HSP90-2 (HSP90-2), Glycine max

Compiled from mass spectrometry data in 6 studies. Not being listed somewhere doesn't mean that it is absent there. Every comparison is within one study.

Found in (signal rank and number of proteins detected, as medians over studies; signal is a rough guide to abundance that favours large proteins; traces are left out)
- leaf	no. 91 of 1900 (3 studies, 59 to 1600)
- radicle	no. 270 of 3100 (1 study)
- root	no. 370 of 5500 (1 study)
- alternative protein food	no. 1100 of 4300 (1 study)